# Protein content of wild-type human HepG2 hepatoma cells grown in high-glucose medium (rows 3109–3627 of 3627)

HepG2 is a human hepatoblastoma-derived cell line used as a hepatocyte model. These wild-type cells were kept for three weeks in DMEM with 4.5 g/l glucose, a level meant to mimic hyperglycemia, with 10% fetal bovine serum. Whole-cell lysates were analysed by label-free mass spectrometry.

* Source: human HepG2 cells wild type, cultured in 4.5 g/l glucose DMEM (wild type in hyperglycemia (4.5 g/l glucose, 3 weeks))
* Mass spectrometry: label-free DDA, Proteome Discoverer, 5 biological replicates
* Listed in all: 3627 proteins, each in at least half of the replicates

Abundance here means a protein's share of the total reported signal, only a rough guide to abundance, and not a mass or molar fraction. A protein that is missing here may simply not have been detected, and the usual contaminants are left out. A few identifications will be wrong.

* TMX4	4.2 ppm
* VPS18	4.2 ppm
* SMPD4	4.2 ppm
* CSRP1	4.2 ppm
* HSP90AA2P	4.2 ppm
* DAAM1	4.2 ppm
* PPIG	4.2 ppm
* DNAAF5	4.2 ppm
* SMS	4.2 ppm
* DNAJB12	4.2 ppm
* RNF213	4.2 ppm
* TAF8	4.2 ppm
* DNAJB14	4.1 ppm
* SDCBP	4.1 ppm
* NHLRC2	4.1 ppm
* CAPG	4.1 ppm
* ORM2	4.1 ppm
* WDR81	4.1 ppm
* SLC12A4	4.1 ppm
* DIP2B	4.1 ppm
* DSC2	4.1 ppm
* DICER1	4.1 ppm
* ADAM10	4 ppm
* YIF1B	4 ppm
* NBN	4 ppm
* SHOC2	4 ppm
* PAPOLA	4 ppm
* STAG2	4 ppm
* SERPINE1	4 ppm
* ELOA	4 ppm
* ELAC2	4 ppm
* MCM3AP	4 ppm
* EIPR1	4 ppm
* INTS5	3.9 ppm
* NRBP1	3.9 ppm
* DDX51	3.9 ppm
* TAF5	3.9 ppm
* SYNE3	3.9 ppm
* MAX	3.9 ppm
* EXOC4	3.9 ppm
* RCC1L	3.9 ppm
* COG2	3.9 ppm
* ARL6IP4	3.9 ppm
* CDC23	3.9 ppm
* PTPRS	3.8 ppm
* NIPSNAP3A	3.8 ppm
* RAB6D	3.8 ppm
* SNAP29	3.8 ppm
* BRI3BP	3.8 ppm
* ANO6	3.8 ppm
* SPATA20	3.8 ppm
* SEPTIN6	3.8 ppm
* ALAD	3.8 ppm
* CETN2	3.8 ppm
* PHC3	3.8 ppm
* EIF4E2	3.8 ppm
* PRKAG1	3.8 ppm
* OGFOD1	3.8 ppm
* NAA25	3.8 ppm
* TMEM201	3.8 ppm
* ARID1B	3.7 ppm
* MAFF	3.7 ppm
* AMDHD2	3.7 ppm
* NME6	3.7 ppm
* PPP1R21	3.7 ppm
* MID1IP1	3.7 ppm
* POGZ	3.7 ppm
* RBM27	3.7 ppm
* STX16	3.7 ppm
* GPR89B	3.7 ppm
* PUM2	3.7 ppm
* TCAF1	3.7 ppm
* FECH	3.7 ppm
* SLK	3.6 ppm
* PRODH2	3.6 ppm
* MAN1A2	3.6 ppm
* ABLIM1	3.6 ppm
* YRDC	3.6 ppm
* DDX20	3.6 ppm
* SOAT1	3.6 ppm
* LSM1	3.6 ppm
* BROX	3.6 ppm
* CLASP1	3.6 ppm
* INTS1	3.6 ppm
* MTARC2	3.6 ppm
* MGRN1	3.6 ppm
* SNX30	3.6 ppm
* GAR1	3.6 ppm
* BABAM2	3.5 ppm
* DAXX	3.5 ppm
* NSMCE3	3.5 ppm
* TNS2	3.5 ppm
* PPP1R11	3.5 ppm
* COPS7A	3.5 ppm
* HS1BP3	3.5 ppm
* SLC4A7	3.5 ppm
* MYL6B	3.5 ppm
* COG5	3.5 ppm
* NRM	3.5 ppm
* USP8	3.5 ppm
* DDX49	3.5 ppm
* BRCC3	3.5 ppm
* FUCA1	3.5 ppm
* DHRS3	3.5 ppm
* RRP1B	3.5 ppm
* EIF4G3	3.5 ppm
* DRAP1	3.5 ppm
* ATP7B	3.5 ppm
* CTNNAL1	3.5 ppm
* AP1M2	3.4 ppm
* NBAS	3.4 ppm
* WDR3	3.4 ppm
* SYF2	3.4 ppm
* SKIC3	3.4 ppm
* KIAA1217	3.4 ppm
* SLX9	3.4 ppm
* PTK2	3.4 ppm
* RPP30	3.4 ppm
* GPX2	3.4 ppm
* STXBP4	3.4 ppm
* NLRX1	3.4 ppm
* GTF2E1	3.4 ppm
* PIR	3.4 ppm
* ORM1	3.3 ppm
* DPEP1	3.3 ppm
* ARHGEF7	3.3 ppm
* NARS2	3.3 ppm
* RIOX2	3.3 ppm
* C11orf68	3.3 ppm
* ARAP1	3.3 ppm
* GSTM3	3.3 ppm
* PLAA	3.3 ppm
* PAFAH1B1	3.3 ppm
* CYP4F3	3.3 ppm
* MLXIPL	3.3 ppm
* PARS2	3.3 ppm
* RPA2	3.2 ppm
* TRIB3	3.2 ppm
* RAP2C	3.2 ppm
* DDX50	3.2 ppm
* C17orf75	3.2 ppm
* KANK1	3.2 ppm
* PHC2	3.2 ppm
* CDC42EP1	3.2 ppm
* ANKLE2	3.2 ppm
* PPP2R2A	3.2 ppm
* GIPC2	3.2 ppm
* VAMP2	3.2 ppm
* RAP1GDS1	3.2 ppm
* SH3BP1	3.2 ppm
* MAPK14	3.2 ppm
* ENDOD1	3.2 ppm
* LMF2	3.1 ppm
* AACS	3.1 ppm
* SCYL1	3.1 ppm
* ESRP2	3.1 ppm
* ANXA3	3.1 ppm
* CP	3.1 ppm
* HBS1L	3.1 ppm
* RPS6KA1	3.1 ppm
* RAB11A	3.1 ppm
* INTS3	3.1 ppm
* IGBP1	3.1 ppm
* UBLCP1	3.1 ppm
* PPM1H	3.1 ppm
* YTHDF1	3 ppm
* YY1	3 ppm
* GLMN	3 ppm
* NDUFB2	3 ppm
* RRM1	3 ppm
* FADS1	3 ppm
* PBRM1	3 ppm
* ILK	3 ppm
* ATE1	3 ppm
* ATAD1	3 ppm
* RAF1	3 ppm
* INTS14	3 ppm
* EIF2D	2.9 ppm
* COPG2	2.9 ppm
* STX18	2.9 ppm
* ZDHHC5	2.9 ppm
* GATB	2.9 ppm
* CDS2	2.9 ppm
* VPS51	2.9 ppm
* SH3BP4	2.9 ppm
* PABPC3	2.9 ppm
* CDK9	2.9 ppm
* OSTC	2.9 ppm
* MPV17	2.9 ppm
* PUDP	2.9 ppm
* SNX4	2.9 ppm
* CORO2A	2.8 ppm
* SYAP1	2.8 ppm
* ZPR1	2.8 ppm
* CTDP1	2.8 ppm
* HDDC3	2.8 ppm
* RAB8B	2.8 ppm
* ORC3	2.8 ppm
* C4BPA	2.8 ppm
* LRCH4	2.8 ppm
* CCDC9	2.8 ppm
* GNPNAT1	2.7 ppm
* GNE	2.7 ppm
* FRAS1	2.7 ppm
* ITPKA	2.7 ppm
* SP3	2.7 ppm
* MTMR12	2.7 ppm
* NCAPH	2.7 ppm
* ACAD10	2.7 ppm
* H3-3A	2.7 ppm
* CHD1L	2.7 ppm
* TXNDC11	2.7 ppm
* SEPTIN8	2.6 ppm
* LARP7	2.6 ppm
* APP	2.6 ppm
* UBR5	2.6 ppm
* SKIC2	2.6 ppm
* TGM2	2.6 ppm
* VTI1B	2.6 ppm
* RBM28	2.6 ppm
* POLR2G	2.6 ppm
* VAV2	2.6 ppm
* NOP53	2.6 ppm
* STK11IP	2.6 ppm
* MALT1	2.6 ppm
* TIMMDC1	2.6 ppm
* TMF1	2.6 ppm
* ATAD2	2.6 ppm
* YIPF1	2.5 ppm
* KIF1B	2.5 ppm
* SMC4	2.5 ppm
* ACSM2A	2.5 ppm
* PTPMT1	2.5 ppm
* PPCS	2.5 ppm
* RABEP1	2.5 ppm
* LRRFIP2	2.5 ppm
* SPTLC3	2.5 ppm
* SOWAHC	2.4 ppm
* MANEA	2.4 ppm
* RBFOX2	2.4 ppm
* KIFBP	2.4 ppm
* NUDT16	2.4 ppm
* PDCD2L	2.4 ppm
* CDC42BPB	2.4 ppm
* MGST3	2.4 ppm
* PANK4	2.4 ppm
* NT5DC1	2.3 ppm
* IL6ST	2.3 ppm
* GTPBP1	2.3 ppm
* NCOR1	2.3 ppm
* UAP1L1	2.3 ppm
* GCFC2	2.3 ppm
* COG4	2.3 ppm
* CPNE7	2.3 ppm
* ADGRG6	2.3 ppm
* ABCC3	2.3 ppm
* CHMP5	2.3 ppm
* VRK1	2.3 ppm
* UGT2B7	2.3 ppm
* MAP2K1	2.3 ppm
* ACTR1B	2.3 ppm
* PHF14	2.3 ppm
* TRMT5	2.3 ppm
* RANBP10	2.2 ppm
* MTERF3	2.2 ppm
* INTS4	2.2 ppm
* PTPRF	2.2 ppm
* DRG2	2.2 ppm
* SNF8	2.2 ppm
* ISYNA1	2.2 ppm
* USP36	2.2 ppm
* DDX24	2.2 ppm
* CTDSP1	2.2 ppm
* ANK1	2.2 ppm
* PDSS2	2.2 ppm
* RNF2	2.2 ppm
* CASP8	2.2 ppm
* PLCB1	2.2 ppm
* ANKFY1	2.2 ppm
* MYO1A	2.1 ppm
* ARPC1A	2.1 ppm
* ENSEMBL:ENSBTAP00000024146, (Bos taurus) similar to alpha-2-macroglobulin isoform 1	2.1 ppm
* CNOT7	2.1 ppm
* LGALS2	2.1 ppm
* PPP2R1B	2.1 ppm
* EXOC8	2.1 ppm
* PPP4R3A	2.1 ppm
* CEP131	2.1 ppm
* UQCRH	2 ppm
* HAAO	2 ppm
* MON2	2 ppm
* VPS53	2 ppm
* GATD1	2 ppm
* AGO2	2 ppm
* FIS1	2 ppm
* HDDC2	2 ppm
* HIF1AN	2 ppm
* EHMT2	2 ppm
* SYNE1	2 ppm
* POM121	2 ppm
* DCAF7	2 ppm
* PLCG1	2 ppm
* DHX36	2 ppm
* DPH2	2 ppm
* DIAPH1	2 ppm
* PIP4P1	1.9 ppm
* NKAP	1.9 ppm
* RELA	1.9 ppm
* MTFR1L	1.9 ppm
* LONP2	1.9 ppm
* GNAQ	1.9 ppm
* SUN1	1.9 ppm
* REPS1	1.9 ppm
* ENY2	1.9 ppm
* RSU1	1.9 ppm
* GPX7	1.9 ppm
* ATG4B	1.9 ppm
* NFKB1	1.9 ppm
* SYNJ2	1.9 ppm
* NPC1	1.8 ppm
* URI1	1.8 ppm
* RBM47	1.8 ppm
* PRPSAP2	1.8 ppm
* TARBP2	1.8 ppm
* MTFR1	1.8 ppm
* DCBLD1	1.8 ppm
* DHTKD1	1.8 ppm
* NFAT5	1.8 ppm
* VPS25	1.8 ppm
* PBXIP1	1.8 ppm
* BABAM1	1.7 ppm
* CRIPT	1.7 ppm
* ITM2C	1.7 ppm
* RUFY1	1.7 ppm
* POLR2D	1.7 ppm
* COPS9	1.7 ppm
* SLC19A3	1.7 ppm
* C1orf226	1.7 ppm
* USP19	1.7 ppm
* IAH1	1.7 ppm
* ARHGEF2	1.7 ppm
* SCFD2	1.7 ppm
* TMEM222	1.7 ppm
* VPS11	1.7 ppm
* RNGTT	1.7 ppm
* METTL17	1.6 ppm
* WDR91	1.6 ppm
* ASCC2	1.6 ppm
* BTAF1	1.6 ppm
* PLPP3	1.6 ppm
* CNOT3	1.6 ppm
* TAX1BP1	1.6 ppm
* ENSEMBL:ENSBTAP00000018229, (Bos taurus) 54 kDa protein	1.6 ppm
* INTS9	1.6 ppm
* LSM14B	1.6 ppm
* TNPO3	1.6 ppm
* TSPYL1	1.5 ppm
* NAA50	1.5 ppm
* DDO	1.5 ppm
* CADM4	1.5 ppm
* CBX4	1.5 ppm
* LYN	1.5 ppm
* TTC17	1.5 ppm
* ARHGEF1	1.5 ppm
* AIDA	1.5 ppm
* GBA1	1.5 ppm
* RARS2	1.5 ppm
* LOX	1.5 ppm
* ABHD16A	1.5 ppm
* SPAG7	1.5 ppm
* BHMT2	1.5 ppm
* GYS1	1.4 ppm
* RELCH	1.4 ppm
* LPCAT1	1.4 ppm
* KIF2A	1.4 ppm
* CDIP1	1.4 ppm
* TIGAR	1.4 ppm
* KCMF1	1.4 ppm
* MAP1B	1.4 ppm
* GRIPAP1	1.4 ppm
* ARL6IP1	1.4 ppm
* GTF2E2	1.4 ppm
* AGL	1.4 ppm
* ABITRAM	1.4 ppm
* ADO	1.4 ppm
* MARVELD2	1.4 ppm
* MEP1A	1.4 ppm
* VPS33B	1.3 ppm
* BPTF	1.3 ppm
* HTT	1.3 ppm
* HDHD2	1.3 ppm
* ATG16L1	1.3 ppm
* IDH3G	1.3 ppm
* RNF20	1.3 ppm
* GALK2	1.3 ppm
* VBP1	1.3 ppm
* ELOVL2	1.3 ppm
* CAAP1	1.3 ppm
* OSBPL11	1.3 ppm
* MYO15B	1.3 ppm
* HSP90AB2P	1.3 ppm
* DCP1A	1.3 ppm
* SMAD2	1.2 ppm
* BRD2	1.2 ppm
* PATL1	1.2 ppm
* RECQL	1.2 ppm
* C5orf22	1.2 ppm
* AFG2B	1.2 ppm
* RPL26L1	1.2 ppm
* WAPL	1.2 ppm
* CHADL	1.2 ppm
* XPNPEP2	1.2 ppm
* MED19	1.2 ppm
* FAM20B	1.2 ppm
* ANAPC4	1.2 ppm
* SPAG1	1.2 ppm
* SNX15	1.2 ppm
* POLR2J	1.2 ppm
* MOCS3	1.1 ppm
* WDR82	1.1 ppm
* UBQLN2	1.1 ppm
* RAB11FIP1	1.1 ppm
* YIF1A	1.1 ppm
* GEMIN7	1.1 ppm
* OGT	1.1 ppm
* ABCC6	1.1 ppm
* CUX1	1 ppm
* OGA	1 ppm
* GCC1	1 ppm
* TARS3	1 ppm
* DNAJC2	1 ppm
* RAD23A	1 ppm
* WDR6	1 ppm
* AKAP12	0.98 ppm
* AFF4	0.98 ppm
* FAF1	0.97 ppm
* FRMD8	0.97 ppm
* RBKS	0.97 ppm
* SLC38A10	0.96 ppm
* PPP2R5C	0.95 ppm
* SPG21	0.94 ppm
* ZBTB8OS	0.94 ppm
* AZGP1	0.93 ppm
* GXYLT1	0.92 ppm
* EIF2B3	0.92 ppm
* PDZD11	0.92 ppm
* INPP1	0.91 ppm
* TMEM51	0.91 ppm
* SULT1A2	0.9 ppm
* RIC8A	0.9 ppm
* PSMB8	0.88 ppm
* GDI1	0.88 ppm
* ITCH	0.88 ppm
* EFL1	0.87 ppm
* TTI1	0.86 ppm
* STAT6	0.85 ppm
* FBXO7	0.85 ppm
* DNAJC17	0.85 ppm
* PPP4R1	0.84 ppm
* PPTC7	0.81 ppm
* RWDD4	0.81 ppm
* ELMO2	0.8 ppm
* FNBP1	0.8 ppm
* ZC3H13	0.79 ppm
* RAB4B	0.79 ppm
* MGST1	0.79 ppm
* ENSEMBL:ENSBTAP00000037665, (Bos taurus) similar to Pregnancy zone protein, partial	0.78 ppm
* ATG3	0.75 ppm
* PTGR3	0.73 ppm
* FCGRT	0.72 ppm
* GPD1L	0.7 ppm
* MAGED2	0.7 ppm
* KDM3B	0.69 ppm
* HKDC1	0.68 ppm
* TTYH3	0.67 ppm
* INTS6	0.63 ppm
* POLR3C	0.63 ppm
* ATRN	0.61 ppm
* PARVA	0.61 ppm
* PM20D2	0.59 ppm
* NXN	0.58 ppm
* TMPPE	0.58 ppm
* TENT4B	0.57 ppm
* NRP1	0.57 ppm
* TMEM106B	0.56 ppm
* MET	0.56 ppm
* PCIF1	0.56 ppm
* GCC2	0.56 ppm
* MTA3	0.54 ppm
* RAB43	0.53 ppm
* GGA3	0.52 ppm
* PDLIM2	0.51 ppm
* DOLPP1	0.51 ppm
* LAPTM4A	0.5 ppm
* PI4KA	0.5 ppm
* TMED7	0.49 ppm
* NDC1	0.47 ppm
* ARHGAP35	0.47 ppm
* GOLGA4	0.45 ppm
* TAOK1	0.44 ppm
* COMMD1	0.44 ppm
* IBTK	0.43 ppm
* ARRB1	0.4 ppm
* LTN1	0.38 ppm
* TANK	0.36 ppm
* FAM98C	0.36 ppm
* SLC12A5	0.34 ppm
* PCSK9	0.34 ppm
* DNAJC12	0.33 ppm
* KPNA4	0.29 ppm
* LHPP	0.29 ppm
* TLN2	0.28 ppm
* DST	0.27 ppm
* MYO19	0.27 ppm
* DCTN5	0.24 ppm
* KIF2C	0.24 ppm
* BAG5	0.24 ppm
* ACTBL2	0.18 ppm
* BORCS6	0.18 ppm